1-Methyl-4-imidazoleacetic acid

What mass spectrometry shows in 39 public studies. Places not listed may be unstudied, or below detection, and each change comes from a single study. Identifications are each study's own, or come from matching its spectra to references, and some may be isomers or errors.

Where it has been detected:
  blood plasma (Homo sapiens): 9 studies
  blood plasma (Mus musculus): 4 studies
  blood serum (Mus musculus): 3 studies
  skeletal muscle (Bos taurus): 2 studies
  liver (Mus musculus): 2 studies
  colon contents (Mus musculus): 2 studies
  cecal contents (Mus musculus): 2 studies
  gastrocnemius muscle (Mus musculus): 2 studies
  right ventricle (Rattus norvegicus): 2 studies
  MDCK cells (Canis lupus familiaris): 1 study
  latex (Hevea brasiliensis): 1 study
  liver (Homo sapiens): 1 study
  blood serum (Homo sapiens): 1 study
  blood serum (Homo sapiens with Plasmodium falciparum): 1 study
  urine (Homo sapiens): 1 study
  fallopian tube epithelial cells (Homo sapiens): 1 study
  ovarian cancer cells (Homo sapiens): 1 study
  cerebrospinal fluid (Homo sapiens): 1 study
  T cells (Homo sapiens): 1 study
  IMR-90 cells (Homo sapiens): 1 study
  feces (Mus musculus): 1 study
  small intestine contents (Mus musculus): 1 study
  blood plasma (Mus musculus with Plasmodium chabaudi): 1 study
  cecum (Mus musculus with Escherichia coli): 1 study
  cecum (Mus musculus): 1 study
  cultured kidney cells (Mus musculus): 1 study
  heart (Mus musculus): 1 study
  colon mucosa (Mus musculus): 1 study
  stomach contents (Mus musculus): 1 study
  proximal small intestine contents (Mus musculus): 1 study
  mid small intestine contents (Mus musculus): 1 study
  distal small intestine contents (Mus musculus): 1 study
  hippocampus (Rattus norvegicus): 1 study
  blood plasma (Rattus norvegicus): 1 study
  feces (microbial community with Homo sapiens): 1 study

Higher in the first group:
  plasma of female NZO/HILtJ mice | Plasmodium chabaudi infection vs uninfected | 1.5× (n=10)
  serum of male C57BL/6 STAM-model mice at 10 weeks of age | STZ plus high-fat diet (STAM) vs control at 10 weeks of age | 1.9× (n=5)
  gastrocnemius muscle of young (8-week-old) male mice | KPC tumor-bearing vs saline control, young mice | 3.1× (n=5)
  cooked pectoralis profundus muscle of Black Angus cattle | pasture-finished vs grain-finished | 3× (n=18)

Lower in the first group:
  luminal contents of the cecum of C57BL/6 mice | amoxicillin vs vehicle | 1.8× (n=6)
  luminal contents of the colon of C57BL/6 mice | amoxicillin vs vehicle | 2× (n=5)
  heart tissue of mice | transverse aortic constriction vs sham surgery, both on vehicle | 9× (n=4)